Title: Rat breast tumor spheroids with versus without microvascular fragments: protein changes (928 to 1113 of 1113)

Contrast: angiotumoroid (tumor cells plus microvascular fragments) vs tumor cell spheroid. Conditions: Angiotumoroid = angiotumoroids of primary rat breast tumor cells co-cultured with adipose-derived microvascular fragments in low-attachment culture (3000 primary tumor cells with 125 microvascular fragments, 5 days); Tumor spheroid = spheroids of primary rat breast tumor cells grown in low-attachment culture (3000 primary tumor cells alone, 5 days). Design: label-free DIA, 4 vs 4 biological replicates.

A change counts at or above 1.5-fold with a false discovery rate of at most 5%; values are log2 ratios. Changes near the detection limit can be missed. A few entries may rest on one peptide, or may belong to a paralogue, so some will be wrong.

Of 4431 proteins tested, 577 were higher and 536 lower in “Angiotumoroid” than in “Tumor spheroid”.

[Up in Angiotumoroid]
- Peroxisomal multifunctional enzyme type 2 (Hsd17b4) [+0.7, 4/4 agree]
- Mitochondrial carrier 2 (Mtch2) [+0.7, 4/4 agree]
- Cytoplasmic dynein 1 heavy chain 1 (Dync1h1) [+0.7, 4/4 agree]
- CD82 antigen (Cd82) [+0.7, 4/4 agree]
- Annexin A4 (Anxa4) [+0.7, 4/4 agree]
- Serine hydroxymethyltransferase (Shmt2) [+0.7, 4/4 agree]
- Transketolase (Tkt) [+0.7, 4/4 agree]
- Direct IAP-binding protein with low pI (LOC100360940) [+0.7, 4/4 agree]
- Polyadenylate-binding protein (Pabpc4) [+0.7, 4/4 agree]
- Serine/threonine-protein phosphatase PGAM5, mitochondrial (Pgam5) [+0.7, 4/4 agree]
- Spliceosome RNA helicase Ddx39b (Ddx39b) [+0.7, 4/4 agree]
- Prosaposin (Psap) [+0.7, 4/4 agree]
- Sodium/hydrogen exchanger 6 (Slc9a6) [+0.7, 4/4 agree]
- Solute carrier family 12 member 9 (Slc12a9) [+0.7, 4/4 agree]
- WD repeat-containing protein 44 (Wdr44) [+0.7, 4/4 agree]
- Unconventional myosin-Ic (Myo1c) [+0.7, 4/4 agree]
- Deoxyhypusine synthase (Dhps) [+0.7, 4/4 agree]
- Glutathione S-transferase Mu 5 (Gstm5) [+0.7, 4/4 agree]
- Palmitoyltransferase (Zdhhc20) [+0.7, 4/4 agree]
- Enoyl-CoA delta isomerase 2 (Eci2) [+0.7, 4/4 agree]
- Golgi SNAP receptor complex member 2 (Gosr2) [+0.6, 4/4 agree]
- Nicastrin (Ncstn) [+0.6, 4/4 agree]
- Microtubule-associated protein 1B (Map1b) [+0.6, 4/4 agree]
- ATPase family AAA domain-containing protein 3A (Atad3a) [+0.6, 4/4 agree]
- Peroxisomal acyl-coenzyme A oxidase 1 (Acox1) [+0.6, 4/4 agree]
- Glutathione S-transferase Mu 2 (Gstm2) [+0.6, 4/4 agree]
- Arsenite-resistance protein 2 (Srrt) [+0.6, 4/4 agree]
- Signal recognition particle receptor subunit beta (Srprb) [+0.6, 4/4 agree]
- 60 kDa heat shock protein, mitochondrial (Hspd1) [+0.6, 4/4 agree]
- Mitochondrial dicarboxylate carrier (Slc25a10) [+0.6, 4/4 agree]
- ER membrane protein complex subunit 3 (Emc3) [+0.6, 4/4 agree]
- Coiled-coil domain containing 115 (Ccdc115) [+0.6, 4/4 agree]
- Patatin-like phospholipase domain-containing protein 7 (Pnpla7) [+0.6, 4/4 agree]
- Copine 3 (Cpne3) [+0.6, 4/4 agree]
- BCL2 like 13 (Bcl2l13) [+0.6, 4/4 agree]
- Peroxisomal biogenesis factor 11 beta (Pex11b) [+0.6, 4/4 agree]
- Utrophin (Utrn) [+0.6, 4/4 agree]
- Enoyl-CoA delta isomerase 1, mitochondrial (Eci1) [+0.6, 4/4 agree]
- DnaJ homolog subfamily C member 3 (Dnajc3) [+0.6, 4/4 agree]
- 1-acylglycerol-3-phosphate O-acyltransferase ABHD5 (Abhd5) [+0.6, 4/4 agree]
- X-ray repair cross complementing 4 (Xrcc4) [+0.6, 4/4 agree]
- Serpin family B member 9 (Serpinb9) [+0.6, 4/4 agree]
- Eukaryotic translation initiation factor 3 subunit H (Eif3h) [+0.6, 4/4 agree]
- Dihydrolipoyllysine-residue acetyltransferase component of pyruvate dehydrogenase complex, mitochondrial (Dlat) [+0.6, 4/4 agree]
- Protein spinster homolog 1 (Spns1) [+0.6, 4/4 agree]
- ATP synthase subunit ATP5MPL, mitochondrial (Atp5mpl) [+0.6, 4/4 agree]
- Heterogeneous nuclear ribonucleoprotein U (Hnrnpu) [+0.6, 4/4 agree]
- Small nuclear ribonucleoprotein-associated protein B (Snrpb/Snrpn) [+0.6, 4/4 agree]
- peptidylprolyl isomerase (Fkbp11) [+0.6, 4/4 agree]
- 5', 3'-nucleotidase, cytosolic (Nt5c) [+0.6, 4/4 agree]
- N-acetylneuraminate synthase (Nans) [+0.6, 4/4 agree]
- Annexin A5 (Anxa5) [+0.6, 4/4 agree]
- Adapter molecule crk (Crk) [+0.6, 4/4 agree]
- Thymosin beta-10 (Tmsb10) [+0.6, 4/4 agree]
- Programmed cell death protein 6 (Pdcd6) [+0.6, 4/4 agree]
- polyribonucleotide nucleotidyltransferase (Pnpt1) [+0.6, 4/4 agree]
- Putative hydroxypyruvate isomerase (Hyi) [+0.6, 4/4 agree]
- tRNA nucleotidyl transferase 1 (Trnt1) [+0.6, 4/4 agree]
- Nipsnap homolog 3B (Nipsnap3a) [+0.6, 4/4 agree]
- Arginine-hydroxylase NDUFAF5, mitochondrial (Ndufaf5) [+0.6, 4/4 agree]
- Endoribonuclease LACTB2 (Lactb2) [+0.6, 4/4 agree]
- Platelet-activating factor acetylhydrolase IB subunit alpha1 (Pafah1b3) [+0.6, 4/4 agree]
- Far upstream element binding protein 3 (Fubp3) [+0.6, 4/4 agree]
- Peroxiredoxin-6 (Prdx6) [+0.6, 4/4 agree]
- ATP-citrate synthase (Acly) [+0.6, 4/4 agree]
- Catalase (Cat) [+0.6, 4/4 agree]
- RAN binding protein 2 (Ranbp2) [+0.6, 4/4 agree]
- Ras-related protein Rab (Rab38) [+0.6, 4/4 agree]
- Polypyrimidine tract-binding protein 3 (Ptbp3) [+0.6, 4/4 agree]
- Gasdermin D (Gsdmd) [+0.6, 4/4 agree]
- Malectin (Mlec) [+0.6, 4/4 agree]
- TBC1 domain family member 9B (Tbc1d9b) [+0.6, 4/4 agree]
- Similar to HTGN29 protein (C10h5orf15) [+0.6, 4/4 agree]
- Phenylalanine--tRNA ligase alpha subunit (Farsa) [+0.6, 4/4 agree]
- Nuclear factor kappa B subunit 2 (Nfkb2) [+0.6, 4/4 agree]
- Dihydrolipoamide acetyltransferase component of pyruvate dehydrogenase complex (Pdhx) [+0.6, 4/4 agree]
- isoleucine--tRNA ligase (Iars2) [+0.6, 4/4 agree]
- Frataxin, mitochondrial (Fxn) [+0.6, 4/4 agree]
- WD repeat domain phosphoinositide-interacting protein 2 (Wipi2) [+0.6, 4/4 agree]
- 6-phosphogluconate dehydrogenase, decarboxylating (Pgd) [+0.6, 4/4 agree]
- Protein MIX23 (Mix23) [+0.6, 4/4 agree]

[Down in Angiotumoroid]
- Protein disulfide-isomerase A5 (Pdia5) [-0.8, 4/4 agree]
- Progranulin (Grn) [-0.8, 4/4 agree]
- RNA polymerase II-associated protein 3 (Rpap3) [-0.8, 4/4 agree]
- Casein kinase I isoform alpha (Csnk1a1) [-0.8, 4/4 agree]
- E3 ubiquitin-protein ligase RNF114 (Rnf114) [-0.7, 4/4 agree]
- Translation initiation factor eIF2B subunit alpha (Eif2b1) [-0.7, 4/4 agree]
- Small glutamine-rich tetratricopeptide repeat-containing protein alpha (Sgta) [-0.7, 4/4 agree]
- Ethylmalonyl-CoA decarboxylase (Echdc1) [-0.7, 4/4 agree]
- Heat shock protein beta-8 (Hspb8) [-0.7, 4/4 agree]
- Histone-lysine N-methyltransferase SETD7 (Setd7) [-0.7, 4/4 agree]
- Ras-related protein Rab-31 (Rab31) [-0.7, 4/4 agree]
- Receptor-interacting serine/threonine-protein kinase 2 (Ripk2) [-0.7, 3/3 agree]
- protein-ribulosamine 3-kinase (Fn3krp) [-0.7, 4/4 agree]
- Nuclear factor 1 (Nfix) [-0.7, 3/3 agree]
- Histone H1.5 (H1-5) [-0.7, 4/4 agree]
- Dipeptidylpeptidase 8 (Dpp8) [-0.7, 4/4 agree]
- UV excision repair protein RAD23 (Rad23a) [-0.7, 4/4 agree]
- Ribose-phosphate pyrophosphokinase 2 (Prps2) [-0.7, 4/4 agree]
- Clathrin light chain B (Cltb) [-0.7, 4/4 agree]
- Dephospho-CoA kinase domain-containing protein (Dcakd) [-0.7, 4/4 agree]
- Serine/threonine-protein phosphatase 2A activator (Ptpa) [-0.7, 4/4 agree]
- peptidylprolyl isomerase (Fkbp5) [-0.7, 4/4 agree]
- Microtubule-associated protein RP/EB family member 3 (Mapre3) [-0.7, 4/4 agree]
- Death domain-containing membrane protein NRADD (Nradd) [-0.7, 4/4 agree]
- Proteasome inhibitor PI31 subunit (Psmf1) [-0.7, 4/4 agree]
- Arginyl-tRNA--protein transferase 1 (Ate1) [-0.7, 4/4 agree]
- Protein dpy-30 homolog (Dpy30) [-0.7, 4/4 agree]
- Endoplasmic reticulum resident protein 29 (Erp29) [-0.7, 4/4 agree]
- Tetratricopeptide repeat protein 38 (Ttc38) [-0.7, 4/4 agree]
- Alpha-galactosidase (Gla) [-0.7, 4/4 agree]
- General transcription factor IIF subunit 1 (Gtf2f1) [-0.7, 4/4 agree]
- 72 kDa type IV collagenase (Mmp2) [-0.7, 4/4 agree]
- Pseudouridylate synthase 1 homolog (Pus1) [-0.7, 4/4 agree]
- Uridine 5'-monophosphate synthase (Umps) [-0.7, 4/4 agree]
- Chloride intracellular channel protein 4 (Clic4) [-0.7, 4/4 agree]
- TSC22 domain family protein 1 (Tsc22d1) [-0.7, 4/4 agree]
- Nuclear receptor binding protein 1 (Nrbp1) [-0.7, 4/4 agree]
- EEF1A lysine and N-terminal methyltransferase (Mettl13) [-0.7, 4/4 agree]
- Cytoplasmic 60S subunit biogenesis factor ZNF622 (Znf622) [-0.7, 4/4 agree]
- Translation initiation factor eIF2B subunit beta (Eif2b2) [-0.7, 4/4 agree]
- Proteasome assembly chaperone 2 (Psmg2) [-0.7, 4/4 agree]
- Mitochondrial ribosomal protein L13 (Mrpl13) [-0.7, 4/4 agree]
- THUMP domain containing 1 (Thumpd1) [-0.7, 4/4 agree]
- Glutaryl-CoA dehydrogenase (Gcdh) [-0.7, 4/4 agree]
- Thioredoxin-like protein 1 (Txnl1) [-0.7, 4/4 agree]
- 3-ketoacyl-CoA thiolase, mitochondrial (Acaa2) [-0.7, 4/4 agree]
- Inosine-5'-monophosphate dehydrogenase 2 (Impdh2) [-0.7, 4/4 agree]
- Large ribosomal subunit protein eL38 (Rpl38) [-0.7, 4/4 agree]
- SLAIN motif family, member 2 (Slain2) [-0.7, 4/4 agree]
- Sorting nexin 7 (Snx7) [-0.7, 4/4 agree]
- Ubiquitin carboxyl-terminal hydrolase (Usp14) [-0.7, 4/4 agree]
- Testin (Tes) [-0.7, 4/4 agree]
- Interferon regulatory factor 2 binding protein 2 (Irf2bp2) [-0.7, 4/4 agree]
- RELA proto-oncogene, NF-kB subunit (Rela) [-0.7, 4/4 agree]
- Sulfatase modifying factor 2 (Sumf2) [-0.7, 4/4 agree]
- Long-chain-fatty-acid--CoA ligase 5 (Acsl5) [-0.7, 4/4 agree]
- 5'-AMP-activated protein kinase subunit beta-1 (Prkab1) [-0.7, 4/4 agree]
- WD repeat-containing protein 70 (Wdr70) [-0.7, 4/4 agree]
- Serine/threonine-protein phosphatase 2A 56 kDa regulatory subunit (Ppp2r5d) [-0.7, 4/4 agree]
- propionate--CoA ligase (Acss2) [-0.7, 4/4 agree]
- Cartilage associated protein-like 1 (Crtap) [-0.7, 4/4 agree]
- Ras suppressor protein 1 (Rsu1) [-0.7, 4/4 agree]
- NADH dehydrogenase [ubiquinone] 1 beta subcomplex subunit 11, mitochondrial (Ndufb11) [-0.7, 4/4 agree]
- AHNAK nucleoprotein (ENSRNOG00000065195) [-0.7, 4/4 agree]
- E3 ubiquitin-protein ligase CBL (Cbl) [-0.7, 4/4 agree]
- Proteasome assembly chaperone 3 (Psmg3) [-0.7, 4/4 agree]
- Elongation factor 1-alpha 2 (Eef1a2) [-0.7, 4/4 agree]
- FAS-associated factor 1 (Faf1) [-0.7, 4/4 agree]
- Canopy FGF signaling regulator 2 (Cnpy2) [-0.7, 4/4 agree]
- LIM and senescent cell antigen-like-containing domain protein (Lims1) [-0.7, 4/4 agree]
- Protein O-glucosyltransferase 1 (Poglut1) [-0.6, 4/4 agree]
- Farnesyl pyrophosphate synthase (Fdps) [-0.6, 4/4 agree]
- tRNA (adenine(58)-N(1))-methyltransferase catalytic subunit TRMT61A (Trmt61a) [-0.6, 4/4 agree]
- Transcriptional coactivator YAP1 (Yap1) [-0.6, 4/4 agree]
- PITH domain containing 1 (Pithd1) [-0.6, 4/4 agree]
- Ubiquitin carboxyl-terminal hydrolase 47 (Usp47) [-0.6, 4/4 agree]
- Endoplasmic reticulum protein 44 (Erp44) [-0.6, 4/4 agree]
- GTP-binding protein 1 (Gtpbp1) [-0.6, 4/4 agree]
- Spermine synthase, pseudogene 1 (Sms-ps2) [-0.6, 4/4 agree]
- Quinone oxidoreductase (Cryz) [-0.6, 4/4 agree]
- Alcohol dehydrogenase class-3 (Adh5) [-0.6, 4/4 agree]
- Mannosyl-oligosaccharide glucosidase (Mogs) [-0.6, 4/4 agree]
- Ubiquitin carboxyl-terminal hydrolase 15 (Usp15) [-0.6, 4/4 agree]
- DEAD-box helicase 42 (Ddx42) [-0.6, 4/4 agree]
- Multiple coagulation factor deficiency protein 2 homolog (Mcfd2) [-0.6, 4/4 agree]
- Ubiquitin-conjugating enzyme E2 G1 (Ube2g1) [-0.6, 4/4 agree]
- Hsc70-interacting protein (St13) [-0.6, 4/4 agree]
- Rho guanine nucleotide exchange factor 7 (Arhgef7) [-0.6, 4/4 agree]
- Histone deacetylase 6 (Hdac6) [-0.6, 4/4 agree]
- Poly(A) binding protein interacting protein 1 (Paip1) [-0.6, 4/4 agree]
- Caspase-6 (Casp6) [-0.6, 4/4 agree]
- Adenylosuccinate lyase (Adsl) [-0.6, 4/4 agree]
- Paxillin (Pxn) [-0.6, 4/4 agree]
- BAG cochaperone 3 (Bag3) [-0.6, 4/4 agree]
- Inverted formin 2 (Inf2) [-0.6, 4/4 agree]
- Transmembrane emp24 domain-containing protein 1 (Tmed1) [-0.6, 4/4 agree]
- Protein phosphatase 6, regulatory subunit 3 (Ppp6r3) [-0.6, 4/4 agree]
- NBAS subunit of NRZ tethering complex (Nbas) [-0.6, 4/4 agree]
- Ubiquitin-like protein 4A (Ubl4a) [-0.6, 4/4 agree]
- Monoacylglycerol lipase ABHD6 (Abhd6) [-0.6, 4/4 agree]
- Caveolae-associated protein 1 (Cavin1) [-0.6, 4/4 agree]
- Protein farnesyltransferase subunit beta (Fntb) [-0.6, 4/4 agree]
- Costars family protein ABRACL (Abracl) [-0.6, 4/4 agree]
- Dedicator of cytokinesis 7 (Dock7) [-0.6, 4/4 agree]
- ATP-dependent RNA helicase SUPV3L1, mitochondrial (Supv3l1) [-0.6, 4/4 agree]